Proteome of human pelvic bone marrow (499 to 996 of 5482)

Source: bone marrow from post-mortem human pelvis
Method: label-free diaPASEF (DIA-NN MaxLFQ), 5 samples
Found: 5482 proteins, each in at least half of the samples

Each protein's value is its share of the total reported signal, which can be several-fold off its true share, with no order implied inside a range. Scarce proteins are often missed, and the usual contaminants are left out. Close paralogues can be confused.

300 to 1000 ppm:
ALDH1A3
GOT2
HLA-DRB1
IMPDH1
LBR
MKLN1
RPL31
RTEL1
SERPINC1
SETX
SND1

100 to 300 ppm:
ABHD14B
ABLIM1
ACAT2
ACLY
ACO2
ACSL3
ACTR2
ACTR3
ADA2
ADD1
ADISSP
ADK
ADSS2
AGK
AIFM1
AK1
AK2
AK3
AKAP17A
AKR1A1
ALAD
ALDH1A1
ALDH2
ALDH3B1
ALDH6A1
ALG5
ALOX15
AMPD3
ANXA7
AOC2/AOC3
AP2A1
AP2A2
AP2B1
AP2M1
API5
APMAP
APOA4
APRT
ARF3/ARF1
ARHGAP1
ARHGEF2
ARL6IP5
ARL8A/ARL8B
ARPC1B
ARPC4
ASAH1
B2M
BCR
BID
BLMH
BLTP2
BPGM
BRIX1
BSG
BST1
C1QB
C1QC
C4A/C4B
CAPN1
CAPZB
CARHSP1
CCDC171
CCS
CD177
CD36
CDC42
CDNF
CEACAM8
CELF2
CEP135
CFAP251
CHAD
CHI3L1
CHIT1
CHMP1B
CHMP2A
CKAP2
CKAP4
CKM
CLEC12A
CLINT1
COASY
COL6A1
COL6A2
COPA
COPB2
COPS4
CORO1B
CORO1C
CPA3
CPOX
CPVL
CRKL
CSNK2B
CTSS
CUX1
CYB5R1
CYCS
DCAF11
DCN
DCPS
DDB1
DDX1
DDX17
DDX3X/DDX3Y
DDX5
DES
DHRS7
DHX15
DIDO1
DKC1
DLAT
DLD
DLST
DNAJB11
DNM2
DNM3
DPYSL2
DTYMK
DUSP23
DUT
DYNC1H1
ECH1
EDF1
EEF1D
EFL1
EHBP1L1
EHD1
EIF2S1
EIF2S3
EIF3B
EIF3C
EIF3D
EIF3E
EIF3F
EIF3H
EIF3I
EIF3M
EIF4A2
EIF4A3
EIF4E
ELAVL1
EMD
EMILIN1
ENO3
ENPEP
EPB42
ERO1A
ERP44
ESD
ESRRB
ESYT1
ETFB
EXOC5
EXOSC5
FASN
FBL
FKBP11
FKBP4
FLII
FLNB
FLNC
FLOT1
FLOT2
FSCN1
GALK1
GART
GATD1
GBE1
GC
GCLM
GDI2
GFUS
GGH
GGT5
GLB1
GMFG
GMPS
GNA14/GNA11/GNAQ
GNAS
GNB4
GOT1
GRB2
GRK2
GSR
GSS
GSTP1
GUSB
GYG1
H2BC1
H6PD
HARS1
HFE
HIBCH
HINT1
HK1
HK3
HLA-C
HMOX1
HNMT
HNRNPA3
HNRNPAB
HNRNPD
HNRNPH3
HNRNPR
HNRNPUL2
HP1BP3
HSD17B11
HSD17B4
HSPA9
HYOU1
IARS1
IDE
IDH1
IGKC
IGLV7-46/IGLV7-43
ILF3
ILK
IMMT
IMPDH2
ITGA2B
ITGAL
ITIH2
JAKMIP2
KHSRP
KIN
KMT2D
KNG1
KPNB1
LAMP1
LAMTOR3
LAMTOR5
LANCL1
LMAN2
LRP1
LRPPRC
LRRC59
LTA4H
LTBP1
LUC7L2
MAGOH/MAGOHB
MAGT1
MAN2A1
MAN2B1
MAP1LC3B2/MAP1LC3B
MAP4K4
MAPK1
MAPKAPK3
MATR3
MCM7
MEMO1
MIF
MLKL
MMP8
MOB1B/MOB1A
MOGS
MORC4
MPST
MRPL53
MRPS34
MSH3
MTCH2
MYH11
MYH14
MYL12B/MYL12A
MYL9
MYLK
MYO19
MYO1F
MYO1G
MYO7A
NASP
NCF1
NCLN
NDUFA13
NDUFS2
NDUFS8
NOC2L
NOC3L
NOL9
NONO
NOP56
NRM
NTPCR
NUCB2
NUDCD2
NUDT16
NUP93
NUTF2
OAT
OBSCN
OGDH
OLA1
OSBPL8
OSTF1
OXSR1
PA2G4
PADI4
PAFAH1B1
PAFAH1B3
PAICS
PAM16
PARK7
PARVB
PCBP3/PCBP1/PCBP2
PCTP
PDCD6
PDCD6IP
PGM2
PHB1
PHB2
PLAA
PLD3
PLEC
PLG
PMVK
PNPO
PPCS
PPIF
PPP3CA
PRCP
PRDX4
PRG3
PRKACA/PRKACB
PRKCSH
PRPF40A
PSMA6
PSMB1
PSMB4
PSMB9
PSMC1
PSMC2
PSMC3
PSMC6
PSMD1
PSMD10
PSMD11
PSMD14
PSMD2
PSMD5
PSMD6
PSME2
PTBP1
PTBP2
PTGES3
PTP4A2/PTP4A1
PTPA
PTPN6
PYGB
QARS1
QPRT
R3HDM1
RAB1A/RAB1B
RAB2A/RAB2B
RAB43
RAB7A
RALY
RAP2A/RAP2B/RAP2C
RARS1
RBBP4/RBBP7
RBM39
RBM8A
RBMXL2/RBMX/RBMXL1
RCC2
RER1
RMDN3
RNF20
RNH1
RNPEP
RPL11
RPL12
RPL13A
RPL22
RPL23
RPL28
RPL36
RPL36A/RPL36AL
RPL38
RPLP0
RPN2
RPS26
RPS27/RPS27L
RPS6
RRBP1
RSL1D1
RUVBL1
S100A11
SACM1L
SAMM50
SAP30
SART3
SCCPDH
SCP2
SDHA
SDR39U1
SEC11A
SEC24C
SEC31A
SEL1L
SEPTIN6/SEPTIN11
SERPINB10
SERPINH1
SFXN1
SH3BGRL
SIGLEC1
SLC25A1
SLC25A11
SLC25A46
SLC2A1
SLIRP
SMARCA5
SNRNP200
SNRNP70
SNRPA1
SNRPD1
SNRPD3
SNX1
SNX5
SOD2
SPTAN1
SQOR
SRP9
SRRT
SRSF2
SRSF9
SSBP1
SSR4
SSRP1
SSU72
STAT1
STAT3
STAT5A/STAT5B
STAT6
STMN1
SUCLG1
TAPT1
TAX1BP1
TGFBI
TGM2
THRAP3
THY1
TJP2
TMCO1
TMED10
TMED5
TMED7
TMEM109
TMEM205
TMEM68
TMX1
TMX4
TNNT3
TNS1
TOLLIP
TOP2A
TOR1AIP1
TPM4
TPR
TSN
TSNAX
TTLL12
TXNL1
TYMP
U2AF2
U2SURP
UBE2I
UBE2N
UBL4A
UBR4
UGGT1
UPF2
UTRN
UVRAG
VARS1
VASP
VDAC2
VPS29
VRK1
VTN
WARS1
WBP2
WDR5
XIRP1
XPO1
XPO7
YWHAH
ZFYVE26